**Protein abundance in human hTERT-RPE1 retinal pigment epithelial cells carrying an inducible ATPGobble or control construct (rows 1–564 of 8462)**

hTERT-RPE1 cells are a telomerase-immortalized, non-transformed human retinal pigment epithelial line. These cells carried a doxycycline-inducible ATPGobble, which is E. coli F1 ATPase engineered to hydrolyse ATP in the cytoplasm and lower the ATP/ADP ratio, or a catalytically inactive loss-of-function version. Cells received doxycycline or vehicle for 24 hours before whole-cell lysis in urea, and the profile here pools all four conditions.

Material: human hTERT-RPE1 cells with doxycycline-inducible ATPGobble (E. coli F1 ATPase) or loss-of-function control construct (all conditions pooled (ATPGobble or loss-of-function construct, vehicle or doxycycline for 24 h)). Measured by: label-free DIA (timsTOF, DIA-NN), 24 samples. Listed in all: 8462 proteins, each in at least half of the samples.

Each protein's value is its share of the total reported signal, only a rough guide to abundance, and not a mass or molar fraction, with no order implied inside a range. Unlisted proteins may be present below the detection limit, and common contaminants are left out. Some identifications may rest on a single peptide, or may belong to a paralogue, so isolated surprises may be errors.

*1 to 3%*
Gene	Protein
ACTB	Actin, cytoplasmic 1
H2BC14	Histone H2B type 1-M
VIM	Vimentin

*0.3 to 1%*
Symbol	Description
ACTN4	Alpha-actinin-4
ALDOA	Fructose-bisphosphate aldolase A
ANXA2	Annexin A2
CFL1	Cofilin-1
EEF1A1	Elongation factor 1-alpha 1
ENO1	Alpha-enolase
FLNA	Filamin-A
GAPDH	Glyceraldehyde-3-phosphate dehydrogenase
H2AC11/H2AC12/H2AC14/…	Histone H2A type 1
H2AC21	Histone H2A type 2-B
H2AX	Histone H2AX
H4C1	Histone H4
HSP90AA1	Heat shock protein HSP 90-alpha
HSPA8	Heat shock cognate 71 kDa protein
LDHA	L-lactate dehydrogenase A chain
LDHB	L-lactate dehydrogenase B chain
LGALS1	Galectin-1
MYH9	Myosin-9
MYL6	Myosin light polypeptide 6
PFN1	Profilin-1
PKM	Pyruvate kinase PKM
PPIA	Peptidyl-prolyl cis-trans isomerase A
RPLP1	Large ribosomal subunit protein P1
TAGLN2	Transgelin-2
TPI1	Triosephosphate isomerase
TPM4	Tropomyosin alpha-4 chain
TUBA1C	Tubulin alpha-1C chain
TUBA4A	Tubulin alpha-4A chain
TUBB	Tubulin beta chain
TUBB3	Tubulin beta-3 chain
TUBB6	Tubulin beta-6 chain
YWHAE	14-3-3 protein epsilon
YWHAZ	14-3-3 protein zeta/delta

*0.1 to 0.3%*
Gene name	Description
ACTA1	Actin, alpha skeletal muscle
ACTN1	Alpha-actinin-1
AHNAK	Neuroblast differentiation-associated protein AHNAK
ANXA1	Annexin A1
ANXA5	Annexin A5
ANXA6	Annexin A6
ARF4	ADP-ribosylation factor 4
ARHGDIA	Rho GDP-dissociation inhibitor 1
ATP5F1B	ATP synthase F(1) complex subunit beta, mitochondrial
CALM1/CALM2/CALM3	Calmodulin-1
CALR	Calreticulin
CAP1	Adenylyl cyclase-associated protein 1
CCT4	T-complex protein 1 subunit delta
CCT8	T-complex protein 1 subunit theta
CD44	CD44 antigen
CLIC1	Chloride intracellular channel protein 1
CLIC4	Chloride intracellular channel protein 4
CLTC	Clathrin heavy chain 1
CORO1C	Coronin-1C
CTSD	Cathepsin D
DPYSL2	Dihydropyrimidinase-related protein 2
DSTN	Destrin
EEF1G	Elongation factor 1-gamma
EEF2	Elongation factor 2
EIF4A1	Eukaryotic initiation factor 4A-I
EIF4A2	Eukaryotic initiation factor 4A-II
EIF5A	Eukaryotic translation initiation factor 5A-1
ENO3	Beta-enolase
EZR	Ezrin
FABP5	Fatty acid-binding protein 5
FAU	Ubiquitin-like FUBI-ribosomal protein eS30 fusion protein
FLNB	Filamin-B
FLNC	Filamin-C
GDI2	Rab GDP dissociation inhibitor beta
GSTO1	Glutathione S-transferase omega-1
GSTP1	Glutathione S-transferase P
H3-7	Histone H3-7
HNRNPA1	Heterogeneous nuclear ribonucleoprotein A1
HNRNPA1L2	Heterogeneous nuclear ribonucleoprotein A1-like 2
HNRNPA2B1	Heterogeneous nuclear ribonucleoproteins A2/B1
HNRNPC	Heterogeneous nuclear ribonucleoproteins C1/C2
HNRNPD	Heterogeneous nuclear ribonucleoprotein D0
HNRNPK	Heterogeneous nuclear ribonucleoprotein K
HNRNPU	Heterogeneous nuclear ribonucleoprotein U
HSP90AB1	Heat shock protein HSP 90-beta
HSP90B1	Endoplasmin
HSPA5	Endoplasmic reticulum chaperone BiP
HSPA6	Heat shock 70 kDa protein 6
HSPB1	Heat shock protein beta-1
HSPD1	60 kDa heat shock protein, mitochondrial
KRT18	Keratin, type I cytoskeletal 18
KRT8	Keratin, type II cytoskeletal 8
LMNA	Prelamin-A/C
MDH1	Malate dehydrogenase, cytoplasmic
MIF	Macrophage migration inhibitory factor
MSN	Moesin
MT2A	Metallothionein-2
MYL1/MYL3	Myosin light chain 1/3, skeletal muscle isoform
MYL12B/MYL12A	Myosin regulatory light chain 12B
MYL9	Myosin regulatory light polypeptide 9
NCL	Nucleolin
NME1	Nucleoside diphosphate kinase A
NPM1	Nucleophosmin
P4HB	Protein disulfide-isomerase
PCBP1	Poly(rC)-binding protein 1
PCBP2	Poly(rC)-binding protein 2
PDIA3	Protein disulfide-isomerase A3
PGAM1	Phosphoglycerate mutase 1
PGK1	Phosphoglycerate kinase 1
PPIB	Peptidyl-prolyl cis-trans isomerase B
PRDX1	Peroxiredoxin-1
PRDX2	Peroxiredoxin-2
PTGES3	Prostaglandin E synthase 3
PTMA	Prothymosin alpha
RACK1	Small ribosomal subunit protein RACK1
RPL10	Large ribosomal subunit protein uL16
RPL11	Large ribosomal subunit protein uL5
RPL12	Large ribosomal subunit protein uL11
RPL13	Large ribosomal subunit protein eL13
RPL13A	Large ribosomal subunit protein uL13
RPL15	Large ribosomal subunit protein eL15
RPL18	Large ribosomal subunit protein eL18
RPL19	Large ribosomal subunit protein eL19
RPL22	Large ribosomal subunit protein eL22
RPL22L1	Ribosomal protein eL22-like
RPL23	Large ribosomal subunit protein uL14
RPL23A	Large ribosomal subunit protein uL23
RPL26	Large ribosomal subunit protein uL24
RPL27A	Large ribosomal subunit protein uL15
RPL29	Large ribosomal subunit protein eL29
RPL30	Large ribosomal subunit protein eL30
RPL32	Large ribosomal subunit protein eL32
RPL4	Large ribosomal subunit protein uL4
RPL5	Large ribosomal subunit protein uL18
RPL6	Large ribosomal subunit protein eL6
RPL7	Large ribosomal subunit protein uL30
RPL7A	Large ribosomal subunit protein eL8
RPLP0	Large ribosomal subunit protein uL10
RPLP2	Large ribosomal subunit protein P2
RPS10	Small ribosomal subunit protein eS10
RPS11	Small ribosomal subunit protein uS17
RPS12	Small ribosomal subunit protein eS12
RPS16	Small ribosomal subunit protein uS9
RPS17	Small ribosomal subunit protein eS17
RPS18	Small ribosomal subunit protein uS13
RPS27L	Ribosomal protein eS27-like
RPS3	Small ribosomal subunit protein uS3
RPS3A	Small ribosomal subunit protein eS1
RPS4X	Small ribosomal subunit protein eS4, X isoform
RPS7	Small ribosomal subunit protein eS7
RPS8	Small ribosomal subunit protein eS8
RPSA	Small ribosomal subunit protein uS2
S100A11	Protein S100-A11
S100A6	Protein S100-A6
SH3BGRL3	SH3 domain-binding glutamic acid-rich-like protein 3
SUMO3	Small ubiquitin-related modifier 3
SUPT6H	Transcription elongation factor SPT6
TAGLN	Transgelin
TGM2	Protein-glutamine gamma-glutamyltransferase 2
TKT	Transketolase
TLN1	Talin-1
TRAP1	Heat shock protein 75 kDa, mitochondrial
TUBB4B	Tubulin beta-4B chain
UBA1	Ubiquitin-like modifier-activating enzyme 1
UCHL1	Ubiquitin carboxyl-terminal hydrolase isozyme L1
VCL	Vinculin
VCP	Transitional endoplasmic reticulum ATPase
XPNPEP3	Xaa-Pro aminopeptidase 3
XRCC6	X-ray repair cross-complementing protein 6
YWHAB	14-3-3 protein beta/alpha
YWHAG	14-3-3 protein gamma
YWHAQ	14-3-3 protein theta

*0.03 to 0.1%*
Gene	Protein
ACLY	ATP-citrate synthase
ACOT7	Cytosolic acyl coenzyme A thioester hydrolase
ACTR1A	Alpha-centractin
ACTR2	Actin-related protein 2
ACTR3	Actin-related protein 3
ADK	Adenosine kinase
ADRM1	Proteasomal ubiquitin receptor ADRM1
AHCY	Adenosylhomocysteinase
AKR1A1	Aldo-keto reductase family 1 member A1
AKR1B1	Aldo-keto reductase family 1 member B1
ALCAM	CD166 antigen
ANP32B	Acidic leucine-rich nuclear phosphoprotein 32 family member B
ANP32E	Acidic leucine-rich nuclear phosphoprotein 32 family member E
ANXA7	Annexin A7
AP2B1	AP-2 complex subunit beta
ARCN1	Coatomer subunit delta
ARF1	ADP-ribosylation factor 1
ARPC1B	Actin-related protein 2/3 complex subunit 1B
ARPC2	Actin-related protein 2/3 complex subunit 2
ARPC3	Actin-related protein 2/3 complex subunit 3
ARPC4	Actin-related protein 2/3 complex subunit 4
ARPC5	Actin-related protein 2/3 complex subunit 5
ATIC	Bifunctional purine biosynthesis protein ATIC
ATL3	Atlastin-3
ATP1A1	Sodium/potassium-transporting ATPase subunit alpha-1
ATP5F1A	ATP synthase F(1) complex subunit alpha, mitochondrial
ATP5PO	ATP synthase peripheral stalk subunit OSCP, mitochondrial
ATP6V1A	V-type proton ATPase catalytic subunit A
BASP1	Brain acid soluble protein 1
BSG	Basigin
BTF3	Transcription factor BTF3
BUB3	Mitotic checkpoint protein BUB3
CACUL1	CDK2-associated and cullin domain-containing protein 1
CACYBP	Calcyclin-binding protein
CALD1	Caldesmon
CALU	Calumenin
CAND1	Cullin-associated NEDD8-dissociated protein 1
CANX	Calnexin
CAPN2	Calpain-2 catalytic subunit
CAPNS1	Calpain small subunit 1
CAPRIN1	Caprin-1
CAPZA1	F-actin-capping protein subunit alpha-1
CAPZB	F-actin-capping protein subunit beta
CAVIN1	Caveolae-associated protein 1
CBR1	Carbonyl reductase [NADPH] 1
CBR3	Carbonyl reductase [NADPH] 3
CBX3	Chromobox protein homolog 3
CCT2	T-complex protein 1 subunit beta
CCT3	T-complex protein 1 subunit gamma
CCT5	T-complex protein 1 subunit epsilon
CCT6A	T-complex protein 1 subunit zeta
CCT7	T-complex protein 1 subunit eta
CD59	CD59 glycoprotein
CDC37	Hsp90 co-chaperone Cdc37
CDC42	Cell division control protein 42 homolog
CFL2	Cofilin-2
CKAP4	Cytoskeleton-associated protein 4
CLTA	Clathrin light chain A
CMPK1	UMP-CMP kinase
CNN2	Calponin-2
CNN3	Calponin-3
COPA	Coatomer subunit alpha
COPB1	Coatomer subunit beta
COPB2	Coatomer subunit beta'
COPG1	Coatomer subunit gamma-1
COTL1	Coactosin-like protein
COX6B1	Cytochrome c oxidase subunit 6B1
CPNE3	Copine-3
CSE1L	Exportin-2
CSRP1	Cysteine and glycine-rich protein 1
CSTB	Cystatin-B
CTSB	Cathepsin B
CTSC	Dipeptidyl peptidase 1
CTTN	Src substrate cortactin
CUTA	Protein CutA
CYB5R3	NADH-cytochrome b5 reductase 3
CYCS	Cytochrome c
DARS1	Aspartate--tRNA ligase, cytoplasmic
DBN1	Drebrin
DCTN2	Dynactin subunit 2
DDX17	Probable ATP-dependent RNA helicase DDX17
DDX39B	Spliceosome RNA helicase DDX39B
DDX3X	ATP-dependent RNA helicase DDX3X
DDX5	Probable ATP-dependent RNA helicase DDX5
DHFR	Dihydrofolate reductase
DHX9	ATP-dependent RNA helicase A
DUT	Deoxyuridine 5'-triphosphate nucleotidohydrolase, mitochondrial
DYNC1H1	Cytoplasmic dynein 1 heavy chain 1
DYNLL1	Dynein light chain 1, cytoplasmic
DYNLRB1	Dynein light chain roadblock-type 1
EEF1B2	Elongation factor 1-beta
EEF1D	Elongation factor 1-delta
EHD2	EH domain-containing protein 2
EIF1AX	Eukaryotic translation initiation factor 1A, X-chromosomal
EIF2S1	Eukaryotic translation initiation factor 2 subunit 1
EIF2S3	Eukaryotic translation initiation factor 2 subunit 3
EIF3A	Eukaryotic translation initiation factor 3 subunit A
EIF3C	Eukaryotic translation initiation factor 3 subunit C
EIF3E	Eukaryotic translation initiation factor 3 subunit E
EIF3F	Eukaryotic translation initiation factor 3 subunit F
EIF3L	Eukaryotic translation initiation factor 3 subunit L
EIF4A3	Eukaryotic initiation factor 4A-III
EIF4B	Eukaryotic translation initiation factor 4B
EIF4E	Eukaryotic translation initiation factor 4E
EIF4G1	Eukaryotic translation initiation factor 4 gamma 1
EIF4H	Eukaryotic translation initiation factor 4H
EIF6	Eukaryotic translation initiation factor 6
ELAVL1	ELAV-like protein 1
ELOC	Elongin-C
ERH	Enhancer of rudimentary homolog
ERP29	Endoplasmic reticulum resident protein 29
ESD	S-formylglutathione hydrolase
FAM114A1	Protein NOXP20
FHL2	Four and a half LIM domains protein 2
FKBP1A	Peptidyl-prolyl cis-trans isomerase FKBP1A
FN1	Fibronectin
FSCN1	Fascin
FUBP1	Far upstream element-binding protein 1
G3BP1	Ras GTPase-activating protein-binding protein 1
G3BP2	Ras GTPase-activating protein-binding protein 2
G6PD	Glucose-6-phosphate 1-dehydrogenase
GALNT7	N-acetylgalactosaminyltransferase 7
GANAB	Neutral alpha-glucosidase AB
GARS1	Glycine--tRNA ligase
GDI1	Rab GDP dissociation inhibitor alpha
GFPT1	Glutamine--fructose-6-phosphate aminotransferase [isomerizing] 1
GLO1	Lactoylglutathione lyase
GNAI2	Guanine nucleotide-binding protein G(i) subunit alpha-2
GOT1	Aspartate aminotransferase, cytoplasmic
GPI	Glucose-6-phosphate isomerase
GSPT1	Eukaryotic peptide chain release factor GTP-binding subunit ERF3A
H1-2	Histone H1.2
H2AC4/H2AC25	Histone H2A type 1-B/E
H2AZ1/H2AZ2	Histone H2A.Z
H2BC20P/H2BC19P	Putative histone H2B type 2-C
H3C1/H3-4/H3C15	Histone H3.1
HDLBP	Vigilin
HINT1	Adenosine 5'-monophosphoramidase HINT1
HMGB1	High mobility group protein B1
HMGB2	High mobility group protein B2
HNRNPA0	Heterogeneous nuclear ribonucleoprotein A0
HNRNPA3	Heterogeneous nuclear ribonucleoprotein A3
HNRNPAB	Heterogeneous nuclear ribonucleoprotein A/B
HNRNPDL	Heterogeneous nuclear ribonucleoprotein D-like
HNRNPF	Heterogeneous nuclear ribonucleoprotein F
HNRNPH1	Heterogeneous nuclear ribonucleoprotein H
HNRNPH3	Heterogeneous nuclear ribonucleoprotein H3
HNRNPL	Heterogeneous nuclear ribonucleoprotein L
HNRNPM	Heterogeneous nuclear ribonucleoprotein M
HNRNPR	Heterogeneous nuclear ribonucleoprotein R
HSP90AB4P	Putative heat shock protein HSP 90-beta 4
HSPA1A/HSPA1B	Heat shock 70 kDa protein 1A
HSPA1L	Heat shock 70 kDa protein 1-like
HSPA4	Heat shock 70 kDa protein 4
HSPA9	Stress-70 protein, mitochondrial
HSPE1	10 kDa heat shock protein, mitochondrial
HSPH1	Heat shock protein 105 kDa
ILF2	Interleukin enhancer-binding factor 2
ILF3	Interleukin enhancer-binding factor 3
IMPDH2	Inosine-5'-monophosphate dehydrogenase 2
IPO5	Importin-5
IQGAP1	Ras GTPase-activating-like protein IQGAP1
ITGA3	Integrin alpha-3
ITGB1	Integrin beta-1
JPT1	Jupiter microtubule associated homolog 1
KHDRBS1	KH domain-containing, RNA-binding, signal transduction-associated protein 1
KHSRP	Far upstream element-binding protein 2
KIF5B	Kinesin-1 heavy chain
KPNA2	Importin subunit alpha-1
KPNB1	Importin subunit beta-1
LASP1	LIM and SH3 domain protein 1
LMNB1	Lamin-B1
LRRC59	Leucine-rich repeat-containing protein 59
LTA4H	Leukotriene A-4 hydrolase
MACROH2A1	Core histone macro-H2A.1
MAP1B	Microtubule-associated protein 1B
MAP4	Microtubule-associated protein 4
MAPRE1	Microtubule-associated protein RP/EB family member 1
MARCKS	Myristoylated alanine-rich C-kinase substrate
MARCKSL1	MARCKS-related protein
MATR3	Matrin-3
MDH2	Malate dehydrogenase, mitochondrial
MTHFD1	C-1-tetrahydrofolate synthase, cytoplasmic
MTPN	Myotrophin
MVP	Major vault protein
MYDGF	Myeloid-derived growth factor
MYH11	Myosin-11
MYOF	Myoferlin
NACA	Nascent polypeptide-associated complex subunit alpha, muscle-specific form
NANS	N-acetylneuraminate-9-phosphate synthase
NAP1L1	Nucleosome assembly protein 1-like 1
NAP1L4	Nucleosome assembly protein 1-like 4
NARS1	Asparagine--tRNA ligase, cytoplasmic
NHERF1	Na(+)/H(+) exchange regulatory cofactor NHE-RF1
NME2	Nucleoside diphosphate kinase B
NONO	Non-POU domain-containing octamer-binding protein
NPC2	NPC intracellular cholesterol transporter 2
NQO1	NAD(P)H dehydrogenase [quinone] 1
NT5E	5'-nucleotidase
NUDC	Nuclear migration protein nudC
NUTF2	Nuclear transport factor 2
OLA1	Obg-like ATPase 1
PA2G4	Proliferation-associated protein 2G4
PABPC1	Polyadenylate-binding protein 1
PABPC4	Polyadenylate-binding protein 4
PAFAH1B1	Platelet-activating factor acetylhydrolase IB subunit beta
PAFAH1B2	Platelet-activating factor acetylhydrolase IB subunit alpha2
PAFAH1B3	Platelet-activating factor acetylhydrolase IB subunit alpha1
PAICS	Bifunctional phosphoribosylaminoimidazole carboxylase/phosphoribosylaminoimidazole succinocarboxamide synthetase
PAPSS2	Bifunctional 3'-phosphoadenosine 5'-phosphosulfate synthase 2
PARK7	Parkinson disease protein 7
PAWR	PRKC apoptosis WT1 regulator protein
PCNA	Proliferating cell nuclear antigen
PDCD6IP	Programmed cell death 6-interacting protein
PDIA4	Protein disulfide-isomerase A4
PDIA6	Protein disulfide-isomerase A6
PDLIM1	PDZ and LIM domain protein 1
PDLIM5	PDZ and LIM domain protein 5
PDLIM7	PDZ and LIM domain protein 7
PEBP1	Phosphatidylethanolamine-binding protein 1
PFKP	ATP-dependent 6-phosphofructokinase, platelet type
PFN2	Profilin-2
PGD	6-phosphogluconate dehydrogenase, decarboxylating
PHB1	Prohibitin 1
PHB2	Prohibitin-2
PHGDH	D-3-phosphoglycerate dehydrogenase
PICALM	Phosphatidylinositol-binding clathrin assembly protein
PLEC	Plectin
PLIN3	Perilipin-3
PLOD2	Procollagen-lysine,2-oxoglutarate 5-dioxygenase 2
PLS3	Plastin-3
PNP	Purine nucleoside phosphorylase
PPA1	Inorganic pyrophosphatase
PPP1CB	Serine/threonine-protein phosphatase PP1-beta catalytic subunit
PPP2R1A	Serine/threonine-protein phosphatase 2A 65 kDa regulatory subunit A alpha isoform
PPT1	Palmitoyl-protein thioesterase 1
PRDX3	Thioredoxin-dependent peroxide reductase, mitochondrial
PRDX4	Peroxiredoxin-4
PRDX5	Peroxiredoxin-5, mitochondrial
PRDX6	Peroxiredoxin-6
PRKCSH	Glucosidase 2 subunit beta
PRMT1	Protein arginine N-methyltransferase 1
PRPS1	Ribose-phosphate pyrophosphokinase 1
PSAP	Prosaposin
PSMA1	Proteasome subunit alpha type-1
PSMA3	Proteasome subunit alpha type-3
PSMA4	Proteasome subunit alpha type-4
PSMA6	Proteasome subunit alpha type-6
PSMA7	Proteasome subunit alpha type-7
PSMB2	Proteasome subunit beta type-2
PSMB3	Proteasome subunit beta type-3
PSMC3	26S proteasome regulatory subunit 6A
PSMC5	26S proteasome regulatory subunit 8
PSMD11	26S proteasome non-ATPase regulatory subunit 11
PSMD2	26S proteasome non-ATPase regulatory subunit 2
PSMD7	26S proteasome non-ATPase regulatory subunit 7
PSME1	Proteasome activator complex subunit 1
PSME2	Proteasome activator complex subunit 2
PSME3	Proteasome activator complex subunit 3
PTBP1	Polypyrimidine tract-binding protein 1
PTBP2	Polypyrimidine tract-binding protein 2
RAB10	Ras-related protein Rab-10
RAB11B	Ras-related protein Rab-11B
RAB14	Ras-related protein Rab-14
RAB15	Ras-related protein Rab-15
RAB1B	Ras-related protein Rab-1B
RAC1	Ras-related C3 botulinum toxin substrate 1
RAN	GTP-binding nuclear protein Ran
RANBP1	Ran-specific GTPase-activating protein
RARS1	Arginine--tRNA ligase, cytoplasmic
RBBP7	Histone-binding protein RBBP7
RBMX	RNA-binding motif protein, X chromosome
RHEB	GTP-binding protein Rheb
RHOA	Transforming protein RhoA
RNH1	Ribonuclease inhibitor
RPL10A	Large ribosomal subunit protein uL1
RPL14	Large ribosomal subunit protein eL14
RPL17	Large ribosomal subunit protein uL22
RPL18A	Large ribosomal subunit protein eL20
RPL21	Large ribosomal subunit protein eL21
RPL24	Large ribosomal subunit protein eL24
RPL27	Large ribosomal subunit protein eL27
RPL28	Large ribosomal subunit protein eL28
RPL3	Large ribosomal subunit protein uL3
RPL31	Large ribosomal subunit protein eL31
RPL34	Large ribosomal subunit protein eL34
RPL35	Large ribosomal subunit protein uL29
RPL35A	Large ribosomal subunit protein eL33
RPL36	Large ribosomal subunit protein eL36
RPL36A	Large ribosomal subunit protein eL42
RPL37A	Large ribosomal subunit protein eL43
RPL39/RPL39P5	Large ribosomal subunit protein eL39
RPL8	Large ribosomal subunit protein uL2
RPL9	Large ribosomal subunit protein uL6
RPS13	Small ribosomal subunit protein uS15
RPS14	Small ribosomal subunit protein uS11
RPS15	Small ribosomal subunit protein uS19
RPS15A	Small ribosomal subunit protein uS8
RPS19	Small ribosomal subunit protein eS19
RPS2	Small ribosomal subunit protein uS5
RPS20	Small ribosomal subunit protein uS10
RPS21	Small ribosomal subunit protein eS21
RPS23	Small ribosomal subunit protein uS12
RPS24	Small ribosomal subunit protein eS24
RPS25	Small ribosomal subunit protein eS25
RPS26	Small ribosomal subunit protein eS26
RPS27A	Ubiquitin-ribosomal protein eS31 fusion protein
RPS28	Small ribosomal subunit protein eS28
RPS29	Small ribosomal subunit protein uS14
RPS5	Small ribosomal subunit protein uS7
RPS6	Small ribosomal subunit protein eS6
RPS9	Small ribosomal subunit protein uS4
RTN4	Reticulon-4
RUVBL1	RuvB-like 1
S100A10	Protein S100-A10
S100A13	Protein S100-A13
SAR1A	Small COPII coat GTPase SAR1A
SCP2	Sterol carrier protein 2
SEC13	Protein SEC13 homolog
SEC22B	Vesicle-trafficking protein SEC22b
SEC23A	Protein transport protein Sec23A
SEC31A	Protein transport protein Sec31A
SEPTIN11	Septin-11
SEPTIN2	Septin-2
SEPTIN7	Septin-7
SEPTIN9	Septin-9
SERBP1	SERPINE1 mRNA-binding protein 1
SERPINB6	Serpin B6
SERPINE1	Plasminogen activator inhibitor 1
SERPINH1	Serpin H1
SET	Protein SET
SFPQ	Splicing factor, proline- and glutamine-rich
SH3BGRL	Adapter SH3BGRL
SLC25A3	Solute carrier family 25 member 3
SLC25A5	ADP/ATP translocase 2
SLC2A1	Solute carrier family 2, facilitated glucose transporter member 1
SLC3A2	Amino acid transporter heavy chain SLC3A2
SLC7A5	Large neutral amino acids transporter small subunit 1
SMAP	Small acidic protein
SND1	Staphylococcal nuclease domain-containing protein 1
SNRPB	Small nuclear ribonucleoprotein-associated proteins B and B'
SNRPD3	Small nuclear ribonucleoprotein Sm D3
SNRPE	Small nuclear ribonucleoprotein E
SNRPG	Small nuclear ribonucleoprotein G
SPTAN1	Spectrin alpha chain, non-erythrocytic 1
SPTBN1	Spectrin beta chain, non-erythrocytic 1
SRC	Proto-oncogene tyrosine-protein kinase Src
SRM	Spermidine synthase
SRP14	Signal recognition particle 14 kDa protein
SRSF1	Serine/arginine-rich splicing factor 1
SRSF3	Serine/arginine-rich splicing factor 3
SRSF4	Serine/arginine-rich splicing factor 4
SSB	Lupus La protein
SSRP1	FACT complex subunit SSRP1
ST13	Hsc70-interacting protein
STIP1	Stress-induced-phosphoprotein 1
STMN1	Stathmin
STOM	Stomatin
STRAP	Serine-threonine kinase receptor-associated protein
STXBP3	Syntaxin-binding protein 3
SYNCRIP	Heterogeneous nuclear ribonucleoprotein Q
TALDO1	Transaldolase
TBCA	Tubulin-specific chaperone A
TCP1	T-complex protein 1 subunit alpha
THY1	Thy-1 membrane glycoprotein
TMPO	Lamina-associated polypeptide 2, isoform alpha
TPD52L2	Tumor protein D54
TPM1	Tropomyosin alpha-1 chain
TPT1	Translationally-controlled tumor protein
TRIM28	Transcription intermediary factor 1-beta
TUBA3E	Tubulin alpha-3E chain
TUBA4B	Tubulin-like protein alpha-4B
TUBB2A	Tubulin beta-2A chain
TUBB4A	Tubulin beta-4A chain
TXN	Thioredoxin
TXNDC17	Thioredoxin domain-containing protein 17
TXNDC5	Thioredoxin domain-containing protein 5
TXNRD1	Thioredoxin reductase 1, cytoplasmic
UAP1	UDP-N-acetylhexosamine pyrophosphorylase
UBA52	Ubiquitin-ribosomal protein eL40 fusion protein
UBE2L3	Ubiquitin-conjugating enzyme E2 L3
UBE2N	Ubiquitin-conjugating enzyme E2 N
UBE2V1	Ubiquitin-conjugating enzyme E2 variant 1
UBE2V2	Ubiquitin-conjugating enzyme E2 variant 2
UGDH	UDP-glucose 6-dehydrogenase
USP5	Ubiquitin carboxyl-terminal hydrolase 5
VAMP2	Vesicle-associated membrane protein 2
VAT1	Synaptic vesicle membrane protein VAT-1 homolog
VDAC2	Non-selective voltage-gated ion channel VDAC2
VDAC3	Non-selective voltage-gated ion channel VDAC3
VPS26A	Vacuolar protein sorting-associated protein 26A
WDR1	WD repeat-containing protein 1
XRCC5	X-ray repair cross-complementing protein 5
YBX3	Y-box-binding protein 3
YWHAH	14-3-3 protein eta
ZYX	Zyxin

Vimentin leads the list, followed by actin, tubulins, histones and a dense block of glycolytic enzymes (PKM, ENO1, GAPDH, LDHA, TPI1, ALDOA), which fits a cultured mesenchymal-like epithelial line that relies heavily on glycolysis. Because the pool includes cells under ATPGobble-induced energy stress, abundances are averaged over normal and energy-depleted states. The replicates are repeat cultures of a single cell line, not separate individuals.